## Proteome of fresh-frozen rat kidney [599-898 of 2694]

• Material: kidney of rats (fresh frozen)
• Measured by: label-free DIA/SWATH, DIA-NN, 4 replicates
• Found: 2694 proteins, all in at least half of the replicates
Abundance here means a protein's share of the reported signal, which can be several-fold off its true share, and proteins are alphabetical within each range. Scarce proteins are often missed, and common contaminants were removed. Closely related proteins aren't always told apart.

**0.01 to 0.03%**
• Abcg2 – Broad substrate specificity ATP-binding cassette transporter ABCG2 [Q80W57]
• Acadsb – Short/branched chain specific acyl-CoA dehydrogenase, mitochondrial [P70584]
• Acot1 – Acyl-coenzyme A thioesterase 1 [O88267]
• Acsf2 – Medium-chain acyl-CoA ligase ACSF2, mitochondrial [Q499N5]
• Acsm3 – Acyl-coenzyme A synthetase ACSM3, mitochondrial [Q6SKG1]
• Actn1 – Alpha-actinin-1 [Q9Z1P2]
• Add1 – Alpha-adducin [Q63028]
• Add3 – Gamma-adducin [Q62847]
• Adh5 – Alcohol dehydrogenase class-3 [P12711]
• Aga – N(4)-(Beta-N-acetylglucosaminyl)-L-asparaginase [P30919]
• Ak1 – Adenylate kinase isoenzyme 1 [P39069]
• Akap2 – A-kinase anchor protein 2 [Q5U301]
• Akr1b1 – Aldo-keto reductase family 1 member B1 [P07943]
• Alpl – Alkaline phosphatase, tissue-nonspecific isozyme [P08289]
• Anxa2 – Annexin A2 [Q07936]
• Anxa3 – Annexin A3 [P14669]
• Ap2b1 – AP-2 complex subunit beta [P62944]
• Apoa2 – Apolipoprotein A-II [P04638]
• Apoh – Beta-2-glycoprotein 1 [P26644]
• Arl8b – ADP-ribosylation factor-like protein 8B [Q66HA6]
• Arpc1a – Actin-related protein 2/3 complex subunit 1A [Q99PD4]
• Arpc5 – Actin-related protein 2/3 complex subunit 5 [Q4KLF8]
• Arpc5l – Actin-related protein 2/3 complex subunit 5-like protein [A1L108]
• Arsb – Arylsulfatase B [P50430]
• Aspdh – Aspartate dehydrogenase domain-containing protein [Q5I0J9]
• Atic – Bifunctional purine biosynthesis protein ATIC [O35567]
• Basp1 – Brain acid soluble protein 1 [Q05175]
• Bckdhb – 2-oxoisovalerate dehydrogenase subunit beta, mitochondrial [P35738]
• Bgn – Biglycan [P47853]
• Bhmt2 – S-methylmethionine--homocysteine S-methyltransferase BHMT2 [Q68FT5]
• C1qbp – Complement component 1 Q subcomponent-binding protein, mitochondrial [O35796]
• Ca5b – Carbonic anhydrase 5B, mitochondrial [Q66HG6]
• Cap1 – Adenylyl cyclase-associated protein 1 [Q08163]
• Capza2 – F-actin-capping protein subunit alpha-2 [Q3T1K5]
• Capzb – F-actin-capping protein subunit beta [Q5XI32]
• Cct2 – T-complex protein 1 subunit beta [Q5XIM9]
• Cd47 – Leukocyte surface antigen CD47 [P97829]
• Cd59 – CD59 glycoprotein [P27274]
• Clybl – Citramalyl-CoA lyase, mitochondrial [Q5I0K3]
• Cox6a1 – Cytochrome c oxidase subunit 6A1, mitochondrial [P10818]
• Cp – Ceruloplasmin [P13635]
• Cpt1a – Carnitine O-palmitoyltransferase 1, liver isoform [P32198]
• Cpt2 – Carnitine O-palmitoyltransferase 2, mitochondrial [P18886]
• Crip1 – Cysteine-rich protein 1 [P63255]
• Crp – C-reactive protein [P48199]
• Csad – Cysteine sulfinic acid decarboxylase [Q64611]
• Csrp1 – Cysteine and glycine-rich protein 1 [P47875]
• Cttn – Src substrate cortactin [Q66HL2]
• Cubn – Cubilin [O70244]
• Cyb5r3 – NADH-cytochrome b5 reductase 3 [P20070]
• Cyp4a12 – Cytochrome P450 4A12 [P24464]
• Ddost – Dolichyl-diphosphooligosaccharide--protein glycosyltransferase 48 kDa subunit [Q641Y0]
• Ddx25 – ATP-dependent RNA helicase DDX25 [Q9QY16]
• Dhfr – Dihydrofolate reductase [Q920D2]
• Dpp3 – Dipeptidyl peptidase 3 [O55096]
• Dpys – Dihydropyrimidinase [Q63150]
• Dpysl2 – Dihydropyrimidinase-related protein 2 [P47942]
• Dync1h1 – Cytoplasmic dynein 1 heavy chain 1 [P38650]
• Eef1g – Elongation factor 1-gamma [Q68FR6]
• Ehd1 – EH domain-containing protein 1 [Q641Z6]
• Fank1 – Fibronectin type 3 and ankyrin repeat domains 1 protein [Q66H07]
• Fgb – Fibrinogen beta chain [P14480]
• Flnc – Filamin-C [D3ZHA0]
• Ftl1/Ripor2 – Ferritin light chain 1 [P02793]
• Fxyd2 – Sodium/potassium-transporting ATPase subunit gamma [Q04679]
• Galk2 – N-acetylgalactosamine kinase [Q5XIG6]
• Gdi1 – Rab GDP dissociation inhibitor alpha [P50398]
• Gfm1 – Elongation factor G, mitochondrial [Q07803]
• Glod4 – Glyoxalase domain-containing protein 4 [Q5I0D1]
• Gnai2 – Guanine nucleotide-binding protein G(i) subunit alpha-2 [P04897]
• Gnai3 – Guanine nucleotide-binding protein G(i) subunit alpha-3 [P08753]
• Gnb4/Gnb1/Gnb2 – Guanine nucleotide-binding protein subunit beta-4 [O35353]
• Gpx4 – Phospholipid hydroperoxide glutathione peroxidase [P36970]
• Grpel1 – GrpE protein homolog 1, mitochondrial [P97576]
• Gsta2 – Glutathione S-transferase alpha-2 [P04903]
• H1-5 – Histone H1.5 [D3ZBN0]
• Hexa – Beta-hexosaminidase subunit alpha [Q641X3]
• Hexb – Beta-hexosaminidase subunit beta [Q6AXR4]
• Hnrnpc – Heterogeneous nuclear ribonucleoprotein C [G3V9R8]
• Hnrnpf – Heterogeneous nuclear ribonucleoprotein F [Q794E4]
• Hnrnpl – Heterogeneous nuclear ribonucleoprotein L [F1LQ48]
• Hnrnpm – Heterogeneous nuclear ribonucleoprotein M [Q62826]
• Hp1bp3 – Heterochromatin protein 1-binding protein 3 [Q6P747]
• Hprt1 – Hypoxanthine-guanine phosphoribosyltransferase [P27605]
• Hrg – Histidine-rich glycoprotein [Q99PS8]
• Hsd11b2 – 11-beta-hydroxysteroid dehydrogenase type 2 [P50233]
• Hsd17b8 – (3R)-3-hydroxyacyl-CoA dehydrogenase [Q6MGB5]
• Hsdl2 – Hydroxysteroid dehydrogenase-like protein 2 [Q4V8F9]
• Itgb1 – Integrin beta-1 [P49134]
• Krt8 – Keratin, type II cytoskeletal 8 [Q10758]
• Kyat3 – Kynurenine--oxoglutarate transaminase 3 [Q58FK9]
• Lactb2 – Endoribonuclease LACTB2 [Q561R9]
• Lct – Lactase/phlorizin hydrolase [Q02401]
• Lin7c – Protein lin-7 homolog C [Q792I0]
• Lrrc59 – Leucine-rich repeat-containing protein 59 [Q5RJR8]
• Lum – Lumican [P51886]
• Mat2a – S-adenosylmethionine synthase isoform type-2 [P18298]
• Me1 – NADP-dependent malic enzyme [P13697]
• Mt1 – Metallothionein-1 [P02803]
• Mug1 – Murinoglobulin-1 [Q03626]
• Mvp – Major vault protein [Q62667]
• Myh10 – Myosin-10 [Q9JLT0]
• Myo1c – Unconventional myosin-Ic [Q63355]
• Naxe – NAD(P)H-hydrate epimerase [B0BNM1]
• Nedd8 – Ubiquitin-like protein NEDD8 [Q71UE8]
• Nid1 – Nidogen-1 [P08460]
• Nisch – Nischarin [Q4G017]
• Nqo2 – Ribosyldihydronicotinamide dehydrogenase [quinone] [Q6AY80]
• Nsfl1c – NSFL1 cofactor p47 [O35987]
• Oplah – 5-oxoprolinase [P97608]
• Pa2g4 – Proliferation-associated protein 2G4 [Q6AYD3]
• Pabpc1 – Polyadenylate-binding protein 1 [Q9EPH8]
• Paics – Bifunctional phosphoribosylaminoimidazole carboxylase/phosphoribosylaminoimidazole succinocarboxamide synthetase [P51583]
• Pctp – Phosphatidylcholine transfer protein [P53809]
• Pdcd6ip – Programmed cell death 6-interacting protein [Q9QZA2]
• Pgls – 6-phosphogluconolactonase [P85971]
• Pgpep1 – Pyroglutamyl-peptidase 1 [Q76IC5]
• Pls3 – Plastin-3 [Q63598]
• Podxl – Podocalyxin [Q9WTQ2]
• Por – NADPH--cytochrome P450 reductase [P00388]
• Ppp2cb/Ppp2ca – Serine/threonine-protein phosphatase 2A catalytic subunit beta isoform [P62716]
• Psma2 – Proteasome subunit alpha type-2 [P17220]
• Psma6 – Proteasome subunit alpha type-6 [P60901]
• Psma7 – Proteasome subunit alpha type-7 [P48004]
• Psmb1 – Proteasome subunit beta type-1 [P18421]
• Psmc3 – 26S proteasome regulatory subunit 6A [Q63569]
• Psme2 – Proteasome activator complex subunit 2 [Q63798]
• Ptbp1 – Polypyrimidine tract-binding protein 1 [Q00438]
• Ptgr2 – Prostaglandin reductase 2 [Q5BK81]
• Purb – Transcriptional regulator protein Pur-beta [Q68A21]
• Rab14 – Ras-related protein Rab-14 [P61107]
• Rab1b – Ras-related protein Rab-1B [P10536]
• Rab2a – Ras-related protein Rab-2A [P05712]
• Rad23b – UV excision repair protein RAD23 homolog B [Q4KMA2]
• Rmdn1 – Regulator of microtubule dynamics protein 1 [Q4G069]
• Rnh1 – Ribonuclease inhibitor [P29315]
• Rpl13a – Large ribosomal subunit protein uL13 [P35427]
• Rpl18a – Large ribosomal subunit protein eL20 [P62718]
• Rpl21 – Large ribosomal subunit protein eL21 [P20280]
• Rpl3 – Large ribosomal subunit protein uL3 [P21531]
• Rpl34 – Large ribosomal subunit protein eL34 [P11250]
• Rpn1 – Dolichyl-diphosphooligosaccharide--protein glycosyltransferase subunit 1 [P07153]
• Rpn2 – Dolichyl-diphosphooligosaccharide--protein glycosyltransferase subunit 2 [P25235]
• Rps10 – Small ribosomal subunit protein eS10 [P63326]
• Rps23 – Small ribosomal subunit protein uS12 [P62268]
• Rps27l/Rps27 – Small ribosomal subunit protein eS27-like [P24051]
• Rras – Ras-related protein R-Ras [D3Z8L7]
• Rtcb – RNA-splicing ligase RtcB homolog [Q6AYT3]
• Ryr1 – Ryanodine receptor 1 [F1LMY4]
• Sardh – Sarcosine dehydrogenase, mitochondrial [Q64380]
• Sec31a – Protein transport protein Sec31A [Q9Z2Q1]
• Serpinh1 – Serpin H1 [P29457]
• Skp1 – S-phase kinase-associated protein 1 [Q6PEC4]
• Slc22a8 – Organic anion transporter 3 [Q9R1U7]
• Slc25a1 – Tricarboxylate transport protein, mitochondrial [P32089]
• Slc25a20 – Mitochondrial carnitine/acylcarnitine carrier protein [P97521]
• Slc27a2 – Long-chain fatty acid transport protein 2 [P97524]
• Slc34a1 – Sodium-dependent phosphate transport protein 2A [Q06496]
• Smc1a – Structural maintenance of chromosomes protein 1A [Q9Z1M9]
• Spr – Sepiapterin reductase [P18297]
• Sptbn2 – Spectrin beta chain, non-erythrocytic 2 [Q9QWN8]
• Sub1 – Activated RNA polymerase II transcriptional coactivator p15 [Q63396]
• Syncrip – Heterogeneous nuclear ribonucleoprotein Q [Q7TP47]
• Tagln – Transgelin [P31232]
• Tbca – Tubulin-specific chaperone A [Q6PEC1]
• Tcp1 – T-complex protein 1 subunit alpha [P28480]
• Timm8a – Mitochondrial import inner membrane translocase subunit Tim8 A [Q9WVA1]
• Tmsb4x – Thymosin beta-4 [P62329]
• Tmt1b – Thiol S-methyltransferase TMT1B [Q562C4]
• Tpmt – Thiopurine S-methyltransferase [Q9Z0T0]
• Tpp1 – Tripeptidyl-peptidase 1 [Q9EQV6]
• Tpt1 – Translationally-controlled tumor protein [P63029]
• Ttc36 – Tetratricopeptide repeat protein 36 [Q66H45]
• Twf1 – Twinfilin-1 [Q5RJR2]
• Txnl1 – Thioredoxin-like protein 1 [Q920J4]
• Ugt1a6 – UDP-glucuronosyltransferase 1A6 [P08430]
• Umod – Uromodulin [P27590]
• Upb1 – Beta-ureidopropionase [Q03248]
• Vapa – Vesicle-associated membrane protein-associated protein A [Q9Z270]
• Vps26a – Vacuolar protein sorting-associated protein 26A [Q6AY86]
• Vps29 – Vacuolar protein sorting-associated protein 29 [B2RZ78]
• Xdh – Xanthine dehydrogenase/oxidase [P22985]
• Ywhab – 14-3-3 protein beta/alpha [P35213]
• Ywhaq – 14-3-3 protein theta [P68255]

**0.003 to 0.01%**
• Aars1 – Alanine--tRNA ligase, cytoplasmic [P50475]
• Abcd3 – ATP-binding cassette sub-family D member 3 [P16970]
• Acp2 – Lysosomal acid phosphatase [P20611]
• Acsl6 – Long-chain-fatty-acid--CoA ligase 6 [P33124]
• Actr1a – Alpha-centractin [P85515]
• Agt – Angiotensinogen [P01015]
• Ahcyl1 – S-adenosylhomocysteine hydrolase-like protein 1 [B5DFN2]
• Anp32b – Acidic leucine-rich nuclear phosphoprotein 32 family member B [Q9EST6]
• Arhgef11 – Rho guanine nucleotide exchange factor 11 [Q9ES67]
• Asrgl1 – Isoaspartyl peptidase/L-asparaginase [Q8VI04]
• Atp2a2 – Sarcoplasmic/endoplasmic reticulum calcium ATPase 2 [P11507]
• Banf1 – Barrier-to-autointegration factor [Q9R1T1]
• Brinp1 – BMP/retinoic acid-inducible neural-specific protein 1 [Q925T8]
• Cald1 – Non-muscle caldesmon [Q62736]
• Cand1 – Cullin-associated NEDD8-dissociated protein 1 [P97536]
• Caprin1 – Caprin-1 [Q5M9G3]
• Cdhr5 – Cadherin-related family member 5 [Q9JIK1]
• Cdk16 – Cyclin-dependent kinase 16 [Q63686]
• Cltb – Clathrin light chain B [P08082]
• Cnn3 – Calponin-3 [P37397]
• Coq9 – Ubiquinone biosynthesis protein COQ9, mitochondrial [Q68FT1]
• Coro1b – Coronin-1B [O89046]
• Cox7c – Cytochrome c oxidase subunit 7C, mitochondrial [P80432]
• Crat – Carnitine O-acetyltransferase [Q704S8]
• Cst3 – Cystatin-C [P14841]
• Cuta – Protein CutA [Q6MGD0]
• D2hgdh – D-2-hydroxyglutarate dehydrogenase, mitochondrial [P84850]
• Dars1 – Aspartate--tRNA ligase, cytoplasmic [P15178]
• Dcn – Decorin [Q01129]
• Dctn2 – Dynactin subunit 2 [Q6AYH5]
• Ddx1 – ATP-dependent RNA helicase DDX1 [Q641Y8]
• Dpysl5 – Dihydropyrimidinase-related protein 5 [Q9JHU0]
• Dynll1/Dynll2 – Dynein light chain 1, cytoplasmic [P63170]
• Echdc3 – Enoyl-CoA hydratase domain-containing protein 3, mitochondrial [Q3MIE0]
• Eif2s1 – Eukaryotic translation initiation factor 2 subunit 1 [P68101]
• Elob – Elongin-B [P62870]
• Eml5 – Echinoderm microtubule-associated protein-like 5 [Q6ED65]
• Erlin2 – Erlin-2 [B5DEH2]
• Fam162a – Protein FAM162A [Q4QQV3]
• Fkbp1a – Peptidyl-prolyl cis-trans isomerase FKBP1A [Q62658]
• Fn1 – Fibronectin [P04937]
• Folh1 – Glutamate carboxypeptidase 2 [P70627]
• Fuca1 – Tissue alpha-L-fucosidase [P17164]
• Glrx3 – Glutaredoxin-3 [Q9JLZ1]
• Glyctk – Glycerate kinase [Q0VGK3]
• Gnas – Guanine nucleotide-binding protein G(s) subunit alpha isoforms short [P63095]
• Gnb1 – Guanine nucleotide-binding protein G(I)/G(S)/G(T) subunit beta-1 [P54311]
• Gpat3 – Glycerol-3-phosphate acyltransferase 3 [Q4V8J4]
• Gria2 – Glutamate receptor 2 [P19491]
• Gstk1 – Glutathione S-transferase kappa 1 [P24473]
• Gstm2 – Glutathione S-transferase Mu 2 [P08010]
• Hmox1 – Heme oxygenase 1 [P06762]
• Hnrnpa1 – Heterogeneous nuclear ribonucleoprotein A1 [P04256]
• Hnrnpdl – Heterogeneous nuclear ribonucleoprotein D-like [Q3SWU3]
• Hyou1 – Hypoxia up-regulated protein 1 [Q63617]
• Ilk – Scaffold protein ILK [Q99J82]
• Impa1 – Inositol monophosphatase 1 [P97697]
• Isoc1 – Isochorismatase domain-containing protein 1 [Q6I7R3]
• Itga1 – Integrin alpha-1 [P18614]
• Itpa – Inosine triphosphate pyrophosphatase [D3ZW55]
• Khsrp – Far upstream element-binding protein 2 [Q99PF5]
• Kpnb1 – Importin subunit beta-1 [P52296]
• Kras/Hras/Nras – GTPase KRas [P08644]
• Lamp2 – Lysosome-associated membrane glycoprotein 2 [P17046]
• Lamtor3 – Ragulator complex protein LAMTOR3 [Q5U204]
• Lhpp – Phospholysine phosphohistidine inorganic pyrophosphate phosphatase [Q5I0D5]
• Lman1 – Protein ERGIC-53 [Q62902]
• Lmnb1 – Lamin-B1 [P70615]
• Lrrc14 – Leucine-rich repeat-containing protein 14 [Q569B5]
• Mapk15 – Mitogen-activated protein kinase 15 [Q9Z2A6]
• Mfsd4b – Sodium-dependent glucose transporter 1 [Q80T22]
• Mt-nd5 – NADH-ubiquinone oxidoreductase chain 5 [P11661]
• Mt2 – Metallothionein-2 [P04355]
• Mtpn – Myotrophin [P62775]
• Mybpc1 – Myosin-binding protein C, slow-type [Q63518]
• Nfs1 – Cysteine desulfurase [Q99P39]
• Nherf2 – Na(+)/H(+) exchange regulatory cofactor NHE-RF2 [Q920G2]
• Otub1 – Ubiquitin thioesterase OTUB1 [B2RYG6]
• Pacsin2 – Protein kinase C and casein kinase substrate in neurons 2 protein [Q9QY17]
• Pafah1b1 – Platelet-activating factor acetylhydrolase IB subunit alpha [P63004]
• Palm – Paralemmin-1 [Q920Q0]
• Pdk2 – [Pyruvate dehydrogenase (acetyl-transferring)] kinase isozyme 2, mitochondrial [Q64536]
• Phyh – Phytanoyl-CoA dioxygenase, peroxisomal [P57093]
• Pnpo – Pyridoxine-5'-phosphate oxidase [O88794]
• Ppid – Peptidyl-prolyl cis-trans isomerase D [Q6DGG0]
• Ppp2r1b – Serine/threonine-protein phosphatase 2A 65 kDa regulatory subunit A beta isoform [Q4QQT4]
• Prkaca/Prkacb – cAMP-dependent protein kinase catalytic subunit alpha [P27791]
• Prkar2a – cAMP-dependent protein kinase type II-alpha regulatory subunit [P12368]
• Psma3 – Proteasome subunit alpha type-3 [P18422]
• Psma5 – Proteasome subunit alpha type-5 [P34064]
• Psmb2 – Proteasome subunit beta type-2 [P40307]
• Psmb4 – Proteasome subunit beta type-4 [P34067]
• Psmb7 – Proteasome subunit beta type-7 [Q9JHW0]
• Psmc1 – 26S proteasome regulatory subunit 4 [P62193]
• Psph – Phosphoserine phosphatase [Q5M819]
• Pura – Transcriptional activator protein Pur-alpha [P86252]
• Rab6a – Ras-related protein Rab-6A [Q9WVB1]
• Rad50 – DNA repair protein RAD50 [Q9JIL8]
• Rap1b – Ras-related protein Rap-1b [Q62636]
• Rpl32 – Large ribosomal subunit protein eL32 [P62912]
• Rpl36a – Large ribosomal subunit protein eL42 [P83883]
• Safb – Scaffold attachment factor B1 [O88453]
• Sar1b – Small COPII coat GTPase SAR1B [Q5HZY2]
• Scly – Selenocysteine lyase [Q68FT9]
• Sdc4 – Syndecan-4 [P34901]
• Serpina3n – Serine protease inhibitor A3N [P09006]
• Set – Protein SET [Q63945]
• Slc12a1 – Solute carrier family 12 member 1 [P55016]
• Slc4a1 – Band 3 anion transport protein [P23562]
• Slc5a2 – Sodium/glucose cotransporter 2 [P53792]
• Snrpb/Snrpn – Small nuclear ribonucleoprotein-associated protein B [P17136]
• Snx5 – Sorting nexin-5 [B1H267]
• Stoml2 – Stomatin-like protein 2, mitochondrial [Q4FZT0]
• Stx7 – Syntaxin-7 [O70257]
• Timm9 – Mitochondrial import inner membrane translocase subunit Tim9 [Q9WV97]
• Ywhah – 14-3-3 protein eta [P68511]